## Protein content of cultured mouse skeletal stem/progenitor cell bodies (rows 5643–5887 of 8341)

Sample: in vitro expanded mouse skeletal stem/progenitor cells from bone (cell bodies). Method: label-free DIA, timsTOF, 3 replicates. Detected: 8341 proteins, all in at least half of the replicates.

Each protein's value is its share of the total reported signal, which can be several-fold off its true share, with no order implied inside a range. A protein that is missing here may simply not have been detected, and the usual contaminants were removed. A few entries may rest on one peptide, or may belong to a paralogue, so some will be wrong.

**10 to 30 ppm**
Gene	Description
Abat	4-aminobutyrate aminotransferase, mitochondrial
Aktip	AKT-interacting protein
Aldh5a1	Succinate-semialdehyde dehydrogenase, mitochondrial
Alkbh7	Alpha-ketoglutarate-dependent dioxygenase alkB homolog 7, mitochondrial
Alox5	Polyunsaturated fatty acid 5-lipoxygenase
Ankrd49	Ankyrin repeat domain-containing protein 49
Aplp2	Amyloid beta precursor like protein 2
Arhgap42	Rho GTPase-activating protein 42
Arl2bp	ADP-ribosylation factor-like protein 2-binding protein
Arsg	Arylsulfatase G
Bag5	BAG family molecular chaperone regulator 5
Bicc1	Protein bicaudal C homolog 1
Bud23	18S rRNA (guanine-N(7))-methyltransferase
Ccdc6	Coiled-coil domain-containing protein 6
Ccnd1	G1/S-specific cyclin-D1
Ccnl2	Cyclin-L2
Cebpzos	Protein CEBPZOS
Chlsn	Cholesin
Clec1b	C-type lectin domain family 1 member B
Clec2d	C-type lectin domain family 2 member D
Cox4i2	Cytochrome c oxidase subunit 4 isoform 2, mitochondrial
Creb3l1	Cyclic AMP-responsive element-binding protein 3-like protein 1
Dennd2b	DENN domain-containing protein 2B
Dlg3	Disks large homolog 3
Dnm1	Dynamin-1
Dop1a	Protein DOP1A
Dpy19l3	Protein C-mannosyl-transferase DPY19L3
Dus2	tRNA-dihydrouridine(20) synthase [NAD(P)+]-like
Ercc3	General transcription and DNA repair factor IIH helicase/translocase subunit XPB
Ergic2	Endoplasmic reticulum-Golgi intermediate compartment protein 2
Fbln5	Fibulin-5
Fbxo25	F-box only protein 25
Fgfr1	Fibroblast growth factor receptor 1
Fkbpl	FK506-binding protein-like
Fli1	Friend leukemia integration 1 transcription factor
Fry	Protein furry homolog
Gemin2	Gem-associated protein 2
Gstm4	Glutathione S-transferase Mu 4
Gstp2	Glutathione S-transferase P 2
Gtf2f1	General transcription factor IIF subunit 1
Gtf2h2	General transcription factor IIH subunit 2
Haus2	HAUS augmin-like complex subunit 2
Hax1	HCLS1-associated protein X-1
Hdac3	Histone deacetylase 3
Hdac4	Histone deacetylase 4
Jam3	Junctional adhesion molecule C
Kiaa0319l	Dyslexia-associated protein KIAA0319-like protein
Lum	Lumican
Mcub	Calcium uniporter regulatory subunit MCUb, mitochondrial
Mfap2	Microfibrillar-associated protein 2
Mpc2	Mitochondrial pyruvate carrier 2
Mrps12	Small ribosomal subunit protein uS12m
Mttp	Microsomal triglyceride transfer protein large subunit
Natd1	Protein NATD1
Nol9	Polynucleotide 5'-hydroxyl-kinase NOL9
Omd	Osteomodulin
Ormdl1	ORM1-like protein 1
Oxnad1	Oxidoreductase NAD-binding domain-containing protein 1
Pacs2	Phosphofurin acidic cluster sorting protein 2
Pak4	Serine/threonine-protein kinase PAK 4
Parg	Poly(ADP-ribose) glycohydrolase
Pdlim2	PDZ and LIM domain protein 2
Pex16	Peroxisomal membrane protein PEX16
Phka1	Phosphorylase b kinase regulatory subunit alpha, skeletal muscle isoform
Piga	Phosphatidylinositol N-acetylglucosaminyltransferase subunit A
Polk	DNA polymerase kappa
Polr1a	DNA-directed RNA polymerase I subunit RPA1
Prss23	Serine protease 23
Rbpms	RNA-binding protein with multiple splicing
Rgn	Regucalcin
Rhoq	Rho-related GTP-binding protein RhoQ
Riok2	Serine/threonine-protein kinase RIO2
Rnf40	E3 ubiquitin-protein ligase BRE1B
Rprd2	Regulation of nuclear pre-mRNA domain-containing protein 2
Scaf1	Splicing factor, arginine/serine-rich 19
Scaf8	SR-related and CTD-associated factor 8
Scrn2	Secernin-2
Slc26a2	Sulfate transporter
Spg11	Spatacsin
St3gal4	CMP-N-acetylneuraminate-beta-galactosamide-alpha-2,3-sialyltransferase 4
Sufu	Suppressor of fused homolog
Suz12	Polycomb protein Suz12
Tbc1d25	TBC1 domain family member 25
Tbl3	Transducin beta-like protein 3
Tec	Tyrosine-protein kinase Tec
Timm10	Mitochondrial import inner membrane translocase subunit Tim10
Tmem59	Transmembrane protein 59
Tmem70	Transmembrane protein 70, mitochondrial
Tnfrsf10b	Tumor necrosis factor receptor superfamily member 10B
Ttc3	E3 ubiquitin-protein ligase TTC3
Vars2	Valine--tRNA ligase, mitochondrial
Vmac	Vimentin-type intermediate filament-associated coiled-coil protein
Washc1	WASH complex subunit 1
Wdr55	WD repeat-containing protein 55
Wdr83	WD repeat domain-containing protein 83
Xpr1	Solute carrier family 53 member 1
Ypel5	Protein yippee-like 5
Zc3h4	Zinc finger CCCH domain-containing protein 4
Zfp28	Zinc finger protein 28
Znf428	Zinc finger protein 428

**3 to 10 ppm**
Symbol	Protein name
Aar2	Protein AAR2 homolog
Abcg1	ATP-binding cassette sub-family G member 1
Adcy6	Adenylate cyclase type 6
Afg2b	ATPase family gene 2 protein homolog B
Agpat5	1-acyl-sn-glycerol-3-phosphate acyltransferase epsilon
Akt2	RAC-beta serine/threonine-protein kinase
Alkbh5	RNA demethylase ALKBH5
Alkbh8	tRNA (carboxymethyluridine(34)-5-O)-methyltransferase ALKBH8
Amigo2	Amphoterin-induced protein 2
Aph1c	Putative gamma-secretase subunit APH-1C
Arhgap6	Rho GTPase-activating protein 6
Arhgef9/Spata13/Arhgef4	Rho guanine nucleotide exchange factor 9
Ash2l	Set1/Ash2 histone methyltransferase complex subunit ASH2
Bcl2l11	Bcl-2-like protein 11
Ccdc88b	Coiled-coil domain-containing protein 88B
Ccnb1	G2/mitotic-specific cyclin-B1
Ccpg1	Cell cycle progression protein 1
Cdc42ep1	Cdc42 effector protein 1
Cdkn2b	Cyclin-dependent kinase 4 inhibitor B
Cebpa	CCAAT/enhancer-binding protein alpha
Cep55	Centrosomal protein of 55 kDa
Cfap418	Cilia- and flagella-associated protein 418
Cfb	Complement factor B
Chaf1b	Chromatin assembly factor 1 subunit B
Chpt1	Cholinephosphotransferase 1
Ciao2a	Cytosolic iron-sulfur assembly component 2A
Cinp	Cyclin-dependent kinase 2-interacting protein
Cox15	Heme A synthase COX15
Cox20	Cytochrome c oxidase assembly protein COX20, mitochondrial
Cxcl5	C-X-C motif chemokine 5
Dars2	Aspartate--tRNA ligase, mitochondrial
Ddx31	ATP-dependent DNA helicase DDX31
Ddx51	ATP-dependent RNA helicase DDX51
Dnttip1	Deoxynucleotidyltransferase terminal-interacting protein 1
Elovl5	Very long chain fatty acid elongase 5
Errfi1	ERBB receptor feedback inhibitor 1
Fads1	Acyl-CoA (8-3)-desaturase
Fads2	Acyl-CoA 6-desaturase
Fbxw8	F-box/WD repeat-containing protein 8
Fosl2	Fos-related antigen 2
Foxk1	Forkhead box protein K1
Gask1b	Golgi-associated kinase 1B
Gbgt1	Globoside alpha-1,3-N-acetylgalactosaminyltransferase 1
Gmeb2	Glucocorticoid modulatory element-binding protein 2
Gp9	Platelet glycoprotein IX
Haghl	Hydroxyacylglutathione hydrolase-like protein
Haus8	HAUS augmin-like complex subunit 8
Heatr3	HEAT repeat-containing protein 3
Helb	DNA helicase B
Hmg20a	High mobility group protein 20A
Hykk	Hydroxylysine kinase
Ints15	Integrator complex subunit 15
Ip6k1	Inositol hexakisphosphate kinase 1
Isg20	Interferon-stimulated gene 20 kDa protein
Ivns1abp	Influenza virus NS1A-binding protein homolog
Jtb	Protein JTB
Kdm5c	Lysine-specific demethylase 5C
Klkb1	Plasma kallikrein
Llph	Protein LLP homolog
Lpcat4	Lysophospholipid acyltransferase LPCAT4
Map3k10	Mitogen-activated protein kinase kinase kinase 10
Meak7	MTOR-associated protein MEAK7
Med15	Mediator of RNA polymerase II transcription subunit 15
Med31	Mediator of RNA polymerase II transcription subunit 31
Mettl26	Methyltransferase-like 26
Mgat4b	Alpha-1,3-mannosyl-glycoprotein 4-beta-N-acetylglucosaminyltransferase B
Mib2	E3 ubiquitin-protein ligase MIB2
Milr1	Allergin-1
Mindy2	Ubiquitin carboxyl-terminal hydrolase MINDY-2
Mknk1	MAP kinase-interacting serine/threonine-protein kinase 1
Mocs1	Molybdenum cofactor biosynthesis protein 1
Mon1b	Vacuolar fusion protein MON1 homolog B
Mrpl35	Large ribosomal subunit protein bL35m
Mrpl54	Large ribosomal subunit protein mL54
Mrps33	Small ribosomal subunit protein mS33
Msrb1	Methionine-R-sulfoxide reductase B1
Nacc1	Nucleus accumbens-associated protein 1
Ncoa7	Nuclear receptor coactivator 7
Ncor1	Nuclear receptor corepressor 1
Nme7	Nucleoside diphosphate kinase homolog 7
Nnt	NAD(P) transhydrogenase, mitochondrial
Nol8	Nucleolar protein 8
Npr3	Atrial natriuretic peptide receptor 3
Nsmaf	Protein FAN
Nudt8	Mitochondrial coenzyme A diphosphatase NUDT8
Numa1	Nuclear mitotic apparatus protein 1
Padi4	Protein-arginine deiminase type-4
Pafah1b3	Platelet-activating factor acetylhydrolase IB subunit alpha1
Pbrm1	Protein polybromo-1
Pcbp3	Poly(rC)-binding protein 3
Pde6a	Rod cGMP-specific 3',5'-cyclic phosphodiesterase subunit alpha
Pdss1	All trans-polyprenyl-diphosphate synthase PDSS1
Phf21a	PHD finger protein 21A
Phykpl	5-phosphohydroxy-L-lysine phospho-lyase
Pi4kb	Phosphatidylinositol 4-kinase beta
Pim3	Serine/threonine-protein kinase pim-3
Pomp	Proteasome maturation protein
Pop7	Ribonuclease P protein subunit p20
Pot1	Protection of telomeres protein 1
Pwp2	Periodic tryptophan protein 2 homolog
Q80WR5	UPF0688 protein C1orf174 homolog
Q8VE95	UPF0598 protein C8orf82 homolog
R3hcc1l	Coiled-coil domain-containing protein R3HCC1L
Rab7b	Ras-related protein Rab-7b
Rad50	DNA repair protein RAD50
Rcl1	RNA 3'-terminal phosphate cyclase-like protein
Rcsd1	CapZ-interacting protein
Relb	Transcription factor RelB
Rfc1	Replication factor C subunit 1
Rgs18	Regulator of G-protein signaling 18
Rif1	Telomere-associated protein RIF1
Rit1	GTP-binding protein Rit1
Rnasel	2-5A-dependent ribonuclease
Rxrb	Retinoic acid receptor RXR-beta
Scaf4	SR-related and CTD-associated factor 4
Scnm1	Sodium channel modifier 1
Scyl3	Protein-associating with the carboxyl-terminal domain of ezrin
Sharpin	Sharpin
Sipa1l2	Signal-induced proliferation-associated 1-like protein 2
Slc5a3	Sodium/myo-inositol cotransporter
Smarcad1	SWI/SNF-related matrix-associated actin-dependent regulator of chromatin subfamily A containing DEAD/H box 1
Smg9	Nonsense-mediated mRNA decay factor SMG9
Smim11	Small integral membrane protein 11
Strn4	Striatin-4
Synj2	Synaptojanin-2
Szrd1	SUZ RNA-binding domain-containing
Tatdn1	Deoxyribonuclease TATDN1
Tbc1d2	TBC1 domain family member 2A
Tbc1d22a	TBC1 domain family member 22A
Tbc1d4	TBC1 domain family member 4
Tex2	Testis-expressed protein 2
Tgfb2	Transforming growth factor beta-2 proprotein
Tgfbr1	TGF-beta receptor type-1
Thoc1	THO complex subunit 1
Tmem230	Transmembrane protein 230
Tomm20	Mitochondrial import receptor subunit TOM20 homolog
Tsr1	Pre-rRNA-processing protein TSR1 homolog
Ttc12	Tetratricopeptide repeat protein 12
Ubap1	Ubiquitin-associated protein 1
Ube2v2	Ubiquitin-conjugating enzyme E2 variant 2
Vcpkmt	Protein N-lysine methyltransferase METTL21D
Zfand5	AN1-type zinc finger protein 5
Zfand6	AN1-type zinc finger protein 6
Zmat3	Zinc finger matrin-type protein 3
Znf277	Zinc finger protein 277